# Proteins co-purifying with HA-tagged Dmrta2 from chromatin of embryonic day 12.5 mouse dorsal cortex, compared with untagged wild-type controls

Dmrta2 (also called Dmrt5) is a DM-domain transcription factor made by cortical progenitors. It is most abundant caudomedially and helps pattern the cortex, partly by repressing Pax6. A double HA tag was knocked into the N-terminus of the endogenous Dmrta2 gene. Dorsal cortices from tagged and wild-type embryos were cross-linked with formaldehyde, chromatin was extracted, and Dmrta2 complexes were pulled down with an anti-HA antibody (RIME), so the untagged embryos show what binds the antibody and beads nonspecifically.

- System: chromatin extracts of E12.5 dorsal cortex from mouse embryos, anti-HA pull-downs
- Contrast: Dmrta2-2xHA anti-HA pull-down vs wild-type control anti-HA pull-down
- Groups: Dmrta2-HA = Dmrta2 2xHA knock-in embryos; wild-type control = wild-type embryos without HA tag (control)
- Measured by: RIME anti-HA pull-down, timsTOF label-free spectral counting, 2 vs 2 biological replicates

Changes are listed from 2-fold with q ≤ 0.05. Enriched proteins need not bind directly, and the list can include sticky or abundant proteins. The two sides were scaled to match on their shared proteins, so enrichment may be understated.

Of 2598 proteins tested, 1 was enriched.

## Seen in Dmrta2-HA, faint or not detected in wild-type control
- Dmrta2 Doublesex- and mab-3-related transcription factor A2: 2/2 replicates

The bait, Dmrta2 itself, clearly separates the tagged pull-downs from the controls: it was not detected in the wild-type samples. Spectral counting from few pull-downs has limited power to pick out less abundant partners, so co-purifying proteins may be missed here.